**Proteins in the 80S monosome fraction from human clear cell renal cell carcinoma cells [1-169 of 1691]**

Lysates of human clear cell renal cell carcinoma cells carrying a control shRNA were separated on a sucrose gradient, and the fraction containing single assembled 80S ribosomes (monosomes) was analysed by mass spectrometry. These are the control cells for a knockdown of NOP2, a nucleolar rRNA methyltransferase involved in large-subunit production.

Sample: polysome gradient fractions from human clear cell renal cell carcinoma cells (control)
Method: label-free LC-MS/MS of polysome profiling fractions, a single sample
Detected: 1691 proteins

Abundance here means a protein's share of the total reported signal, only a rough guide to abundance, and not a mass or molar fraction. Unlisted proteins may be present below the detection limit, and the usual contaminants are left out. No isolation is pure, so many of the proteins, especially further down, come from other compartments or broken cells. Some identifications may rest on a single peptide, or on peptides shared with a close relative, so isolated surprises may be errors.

NCL, Nucleolin | 20000 ppm, usual location: nucleus and nucleolus
NPM1, Nucleophosmin | 19000 ppm, usual location: nucleus and nucleolus
PHB2, Prohibitin-2 | 19000 ppm, usual location: mitochondrion and cytoplasm
PRKDC, DNA-dependent protein kinase catalytic subunit | 17000 ppm, usual location: nucleus and nucleolus
RPL3, Large ribosomal subunit protein uL3 | 16000 ppm, usual location: nucleus and nucleolus
CLTC, Clathrin heavy chain 1 | 16000 ppm, usual location: cytoplasmic vesicle membrane and membrane
RPS3A, Small ribosomal subunit protein eS1 | 15000 ppm, usual location: cytoplasm and nucleus
RPS3, Small ribosomal subunit protein uS3 | 15000 ppm, usual location: cytoplasm and nucleus
RPL6, Large ribosomal subunit protein eL6 | 13000 ppm, usual location: cytoplasm and cytosol
RPS4X, Small ribosomal subunit protein eS4, X isoform | 13000 ppm, usual location: cytoplasm and nucleus
RPL4, Large ribosomal subunit protein uL4 | 12000 ppm, usual location: cytoplasm
PHB1, Prohibitin 1 | 12000 ppm, usual location: mitochondrion and nucleus
RPS2, Small ribosomal subunit protein uS5 | 11000 ppm, usual location: cytoplasm and nucleus
LRPPRC, Leucine-rich PPR motif-containing protein, mitochondrial | 11000 ppm, usual location: mitochondrion and nucleus
RPL13, Large ribosomal subunit protein eL13 | 11000 ppm, usual location: cytoplasm
RPL8, Large ribosomal subunit protein uL2 | 11000 ppm, usual location: cytoplasm
SHROOM3, Protein Shroom3 | 10000 ppm, usual location: cell junction and adherens junction
RPL7A, Large ribosomal subunit protein eL8 | 10000 ppm, usual location: cytoplasm
RPL28, Large ribosomal subunit protein eL28 | 10000 ppm, usual location: cytoplasm
RPS19, Small ribosomal subunit protein eS19 | 9500 ppm, usual location: cytoplasm and nucleus
DSP, Desmoplakin | 9400 ppm, usual location: cell junction and desmosome
PA2G4, Proliferation-associated protein 2G4 | 9300 ppm, usual location: cytoplasm and nucleus
RPS9, Small ribosomal subunit protein uS4 | 9100 ppm, usual location: cytoplasm and nucleus
RPS18, Small ribosomal subunit protein uS13 | 8800 ppm, usual location: cytoplasm
RPS11, Small ribosomal subunit protein uS17 | 8600 ppm, usual location: cytoplasm and nucleus
RPL5, Large ribosomal subunit protein uL18 | 8200 ppm, usual location: cytoplasm and nucleus
RPL7, Large ribosomal subunit protein uL30 | 8100 ppm, usual location: cytoplasm
RPL26, Large ribosomal subunit protein uL24 | 7900 ppm, usual location: cytoplasm
RACK1, Small ribosomal subunit protein RACK1 | 7700 ppm, usual location: cell membrane and cytoplasm
RPLP0, Large ribosomal subunit protein uL10 | 7600 ppm, usual location: nucleus and cytoplasm
LARP4B, La-related protein 4B | 7400 ppm, usual location: cytoplasm and cytosol
RPL17, Large ribosomal subunit protein uL22 | 7200 ppm, usual location: cytoplasm
SERBP1, SERPINE1 mRNA-binding protein 1 | 7000 ppm, usual location: cytoplasm and nucleus
RPL34, Large ribosomal subunit protein eL34 | 6600 ppm, usual location: cytoplasm and cytosol
RPS6, Small ribosomal subunit protein eS6 | 6500 ppm, usual location: cytoplasm and nucleus
RPL32, Large ribosomal subunit protein eL32 | 6400 ppm, usual location: cytoplasm
RPL19, Large ribosomal subunit protein eL19 | 6200 ppm, usual location: cytoplasm
RPL10A, Large ribosomal subunit protein uL1 | 6100 ppm, usual location: cytoplasm
RPL23A, Large ribosomal subunit protein uL23 | 6100 ppm, usual location: cytoplasm and nucleus
RPL15, Large ribosomal subunit protein eL15 | 6000 ppm, usual location: cytoplasm
RPL10, Large ribosomal subunit protein uL16 | 6000 ppm, usual location: cytoplasm
TUBA1C, Tubulin alpha-1C chain | 5900 ppm, usual location: cytoplasm and cytoskeleton
RPL13A, Large ribosomal subunit protein uL13 | 5900 ppm, usual location: cytoplasm
RPS13, Small ribosomal subunit protein uS15 | 5900 ppm, usual location: cytoplasm and nucleus
RPL31, Large ribosomal subunit protein eL31 | 5800 ppm, usual location: cytoplasm
RPS16, Small ribosomal subunit protein uS9 | 5800 ppm, usual location: cytoplasm and nucleus
RPS10, Small ribosomal subunit protein eS10 | 5700 ppm, usual location: cytoplasm and nucleus
RPL18A, Large ribosomal subunit protein eL20 | 5700 ppm, usual location: cytoplasm
PLEC, Plectin | 5700 ppm, usual location: cytoplasm and cytoskeleton
RPS5, Small ribosomal subunit protein uS7 | 5600 ppm, usual location: cytoplasm and nucleus
RPS7, Small ribosomal subunit protein eS7 | 5600 ppm, usual location: cytoplasm and cytoskeleton
HSPA8, Heat shock cognate 71 kDa protein | 5600 ppm, usual location: cytoplasm and melanosome
EEF1A1, Elongation factor 1-alpha 1 | 5600 ppm, usual location: cytoplasm and nucleus
SLC25A5, ADP/ATP translocase 2 | 5300 ppm, usual location: mitochondrion and membrane
RPL35A, Large ribosomal subunit protein eL33 | 5200 ppm, usual location: cytoplasm
KRT19, Keratin, type I cytoskeletal 19 | 5000 ppm
RPL18, Large ribosomal subunit protein eL18 | 5000 ppm, usual location: cytoplasm and cytosol
RPL12, Large ribosomal subunit protein uL11 | 4900 ppm, usual location: cytoplasm
RPL21, Large ribosomal subunit protein eL21 | 4800 ppm, usual location: cytoplasm and cytosol
RPS8, Small ribosomal subunit protein eS8 | 4800 ppm, usual location: cytoplasm and membrane
RPL30, Large ribosomal subunit protein eL30 | 4800 ppm, usual location: cytoplasm
RPL27, Large ribosomal subunit protein eL27 | 4600 ppm, usual location: cytoplasm and cytosol
RPS23, Small ribosomal subunit protein uS12 | 4500 ppm, usual location: cytoplasm and cytosol
RPS26, Small ribosomal subunit protein eS26 | 4500 ppm, usual location: cytoplasm and cytosol
RPS12, Small ribosomal subunit protein eS12 | 4500 ppm, usual location: cytoplasm and nucleus
RPL11, Large ribosomal subunit protein uL5 | 4400 ppm, usual location: nucleus and nucleolus
DYNC1H1, Cytoplasmic dynein 1 heavy chain 1 | 4200 ppm, usual location: cytoplasm and cytoskeleton
TUBB4B, Tubulin beta-4B chain | 4200 ppm, usual location: cytoplasm and cytoskeleton
RPL9, Large ribosomal subunit protein uL6 | 4100 ppm, usual location: cytoplasm
RPL23, Large ribosomal subunit protein uL14 | 4100 ppm, usual location: cytoplasm
RPS20, Small ribosomal subunit protein uS10 | 4000 ppm, usual location: cytoplasm
COPA, Coatomer subunit alpha | 4000 ppm, usual location: cytoplasm and Golgi
RPS14, Small ribosomal subunit protein uS11 | 4000 ppm, usual location: cytoplasm and nucleus
RPL35, Large ribosomal subunit protein uL29 | 3800 ppm, usual location: cytoplasm
MYOF, Myoferlin | 3700 ppm, usual location: cell membrane and nucleus
JUP, Junction plakoglobin | 3600 ppm, usual location: cell junction and adherens junction
RPL24, Large ribosomal subunit protein eL24 | 3600 ppm, usual location: cytoplasm
PABPC1, Polyadenylate-binding protein 1 | 3600 ppm, usual location: cytoplasm and stress granule
RPSA, Small ribosomal subunit protein uS2 | 3600 ppm, usual location: cell membrane and cytoplasm
EPRS1, Bifunctional glutamate/proline--tRNA ligase | 3500 ppm, usual location: cytoplasm and cytosol
HNRNPU, Heterogeneous nuclear ribonucleoprotein U | 3500 ppm, usual location: nucleus and chromosome
MVP, Major vault protein | 3500 ppm, usual location: cytoplasm and nucleus
HNRNPM, Heterogeneous nuclear ribonucleoprotein M | 3400 ppm, usual location: nucleus and nucleolus
SND1, Staphylococcal nuclease domain-containing protein 1 | 3400 ppm, usual location: cytoplasm and nucleus
RPL14, Large ribosomal subunit protein eL14 | 3400 ppm, usual location: cytoplasm
RPL36A, Large ribosomal subunit protein eL42 | 3400 ppm, usual location: cytoplasm
ATAD3A, ATPase family AAA domain-containing protein 3A | 3300 ppm, usual location: mitochondrion
RPL27A, Large ribosomal subunit protein uL15 | 3200 ppm, usual location: cytoplasm
EIF3A, Eukaryotic translation initiation factor 3 subunit A | 3200 ppm, usual location: cytoplasm
FARSB, Phenylalanine--tRNA ligase beta subunit | 3100 ppm, usual location: cytoplasm
LYAR, Cell growth-regulating nucleolar protein | 3000 ppm, usual location: nucleus and nucleolus
HNRNPL, Heterogeneous nuclear ribonucleoprotein L | 2800 ppm, usual location: nucleus and nucleoplasm
EEF2, Elongation factor 2 | 2800 ppm, usual location: cytoplasm and nucleus
RPS15A, Small ribosomal subunit protein uS8 | 2800 ppm, usual location: cytoplasm and nucleus
ATP5F1A, ATP synthase F(1) complex subunit alpha, mitochondrial | 2800 ppm, usual location: mitochondrion and cell membrane
RPS25, Small ribosomal subunit protein eS25 | 2800 ppm, usual location: cytoplasm
RPS27, Small ribosomal subunit protein eS27 | 2700 ppm, usual location: cytoplasm and nucleus
RPL37A, Large ribosomal subunit protein eL43 | 2700 ppm, usual location: cytoplasm
RPS27A, Ubiquitin-ribosomal protein eS31 fusion protein | 2600 ppm, usual location: cytoplasm and nucleus
RPS17, Small ribosomal subunit protein eS17 | 2600 ppm, usual location: cytoplasm and nucleus
ACTB, Actin, cytoplasmic 1 | 2500 ppm, usual location: cytoplasm and cytoskeleton
ERLIN2, Erlin-2 | 2500 ppm, usual location: endoplasmic reticulum
RPS28, Small ribosomal subunit protein eS28 | 2500 ppm, usual location: cytoplasm and cytosol
HSPA5, Endoplasmic reticulum chaperone BiP | 2500 ppm, usual location: endoplasmic reticulum and melanosome
RBMX, RNA-binding motif protein, X chromosome | 2400 ppm, usual location: nucleus
PPP6R2, Serine/threonine-protein phosphatase 6 regulatory subunit 2 | 2400 ppm, usual location: cytoplasm
RPL29, Large ribosomal subunit protein eL29 | 2400 ppm, usual location: cytoplasm
ANXA2, Annexin A2 | 2200 ppm, usual location: secreted and extracellular space
RPL22, Large ribosomal subunit protein eL22 | 2100 ppm, usual location: cytoplasm
ATP5F1B, ATP synthase F(1) complex subunit beta, mitochondrial | 2000 ppm, usual location: mitochondrion
CLTA, Clathrin light chain A | 2000 ppm, usual location: cytoplasmic vesicle membrane and membrane
ILF3, Interleukin enhancer-binding factor 3 | 2000 ppm, usual location: nucleus and nucleolus
MYO1B, Unconventional myosin-Ib | 2000 ppm
DARS1, Aspartate--tRNA ligase, cytoplasmic | 1900 ppm, usual location: cytoplasm and cytosol
YBX1, Y-box-binding protein 1 | 1900 ppm, usual location: cytoplasm and nucleus
RPL36, Large ribosomal subunit protein eL36 | 1800 ppm, usual location: cytoplasm and cytosol
IARS1, Isoleucine--tRNA ligase, cytoplasmic | 1800 ppm, usual location: cytoplasm and cytosol
GAPDH, Glyceraldehyde-3-phosphate dehydrogenase | 1800 ppm, usual location: cytoplasm and cytosol
RPLP2, Large ribosomal subunit protein P2 | 1800 ppm
PCM1, Pericentriolar material 1 protein | 1800 ppm, usual location: cytoplasm and cytoskeleton
RPS21, Small ribosomal subunit protein eS21 | 1800 ppm, usual location: cytoplasm and cytosol
RPS29, Small ribosomal subunit protein uS14 | 1800 ppm, usual location: cytoplasm and cytosol
HNRNPK, Heterogeneous nuclear ribonucleoprotein K | 1800 ppm, usual location: cytoplasm and nucleus
TYMP, Thymidine phosphorylase | 1700 ppm
FARSA, Phenylalanine--tRNA ligase alpha subunit | 1700 ppm, usual location: cytoplasm
QARS1, Glutamine--tRNA ligase | 1700 ppm, usual location: cytoplasm and cytosol
SYNCRIP, Heterogeneous nuclear ribonucleoprotein Q | 1700 ppm, usual location: cytoplasm and microsome
RPS15, Small ribosomal subunit protein uS19 | 1700 ppm, usual location: cytoplasm
COPB2, Coatomer subunit beta' | 1700 ppm, usual location: cytoplasm and cytosol
ITPR3, Inositol 1,4,5-trisphosphate-gated calcium channel ITPR3 | 1600 ppm, usual location: endoplasmic reticulum and cytoplasmic vesicle
KARS1, Lysine--tRNA ligase | 1600 ppm, usual location: cytoplasm and cytosol
DHX9, ATP-dependent RNA helicase A | 1500 ppm, usual location: nucleus and nucleoplasm
OGDH, 2-oxoglutarate dehydrogenase complex component E1 | 1500 ppm, usual location: mitochondrion and nucleus
PRPF8, Pre-mRNA-processing-splicing factor 8 | 1500 ppm, usual location: nucleus
GCN1, Stalled ribosome sensor GCN1 | 1500 ppm, usual location: cytoplasm
SNRNP200, U5 small nuclear ribonucleoprotein 200 kDa helicase | 1500 ppm, usual location: nucleus
SFPQ, Splicing factor, proline- and glutamine-rich | 1500 ppm, usual location: nucleus and cytoplasm
RPN1, Dolichyl-diphosphooligosaccharide--protein glycosyltransferase subunit 1 | 1400 ppm, usual location: endoplasmic reticulum and melanosome
RARS1, Arginine--tRNA ligase, cytoplasmic | 1400 ppm, usual location: cytoplasm and cytosol
IMMT, MICOS complex subunit MIC60 | 1400 ppm, usual location: mitochondrion
EIF2S3, Eukaryotic translation initiation factor 2 subunit 3 | 1400 ppm, usual location: cytoplasm and cytosol
PSMC1, 26S proteasome regulatory subunit 4 | 1300 ppm, usual location: cytoplasm and nucleus
GEMIN4, Gem-associated protein 4 | 1300 ppm, usual location: cytoplasm and nucleus
DYNC1LI2, Cytoplasmic dynein 1 light intermediate chain 2 | 1200 ppm, usual location: cytoplasm and cytoskeleton
FLNA, Filamin-A | 1200 ppm, usual location: cytoplasm and cell cortex
EIF3C, Eukaryotic translation initiation factor 3 subunit C | 1200 ppm, usual location: cytoplasm
MARS1, Methionine--tRNA ligase, cytoplasmic | 1100 ppm, usual location: cytoplasm and cytosol
TPP2, Tripeptidyl-peptidase 2 | 1100 ppm, usual location: cytoplasm and nucleus
AHNAK, Neuroblast differentiation-associated protein AHNAK | 1100 ppm, usual location: nucleus
RPL38, Large ribosomal subunit protein eL38 | 1100 ppm, usual location: cytoplasm
ERLIN1, Erlin-1 | 1100 ppm, usual location: endoplasmic reticulum
DDX5, Probable ATP-dependent RNA helicase DDX5 | 1100 ppm, usual location: nucleus and nucleolus
CCT2, T-complex protein 1 subunit beta | 1100 ppm, usual location: cytoplasm
MYH9, Myosin-9 | 1100 ppm, usual location: cytoplasm and cytoskeleton
BAG2, BAG family molecular chaperone regulator 2 | 1000 ppm
UQCRC2, Cytochrome b-c1 complex subunit 2, mitochondrial | 1000 ppm, usual location: mitochondrion
DDX21, Nucleolar RNA helicase 2 | 1000 ppm, usual location: nucleus and nucleolus
PKP2, Plakophilin-2 | 1000 ppm, usual location: nucleus and cell junction
LUC7L2, Putative RNA-binding protein Luc7-like 2 | 1000 ppm, usual location: nucleus and nucleoplasm
MYO1C, Unconventional myosin-Ic | 1000 ppm, usual location: cytoplasm and nucleus
PNO1, RNA-binding protein PNO1 | 1000 ppm, usual location: nucleus and nucleolus
NONO, Non-POU domain-containing octamer-binding protein | 980 ppm, usual location: nucleus and nucleolus
PGAM5, Serine/threonine-protein phosphatase PGAM5, mitochondrial | 970 ppm, usual location: mitochondrion
NEMF, Ribosome quality control complex subunit NEMF | 970 ppm, usual location: cytoplasm and cytosol
FAU, Ubiquitin-like FUBI-ribosomal protein eS30 fusion protein | 940 ppm, usual location: cytoplasm and nucleus
SLC25A3, Solute carrier family 25 member 3 | 930 ppm, usual location: mitochondrion
ZNF622, Cytoplasmic 60S subunit biogenesis factor ZNF622 | 930 ppm, usual location: cytoplasm and nucleus
RPS24, Small ribosomal subunit protein eS24 | 910 ppm, usual location: cytoplasm and nucleus
HNRNPC, Heterogeneous nuclear ribonucleoproteins C1/C2 | 870 ppm, usual location: nucleus

Proteins of both the small and large ribosomal subunits rank high, as expected for complete 80S ribosomes, along with SERBP1, a factor known to bind idle 80S ribosomes. Cytoskeletal and junctional proteins such as desmoplakin, plectin and SHROOM3 also sediment here, so the fraction is not purely ribosomal.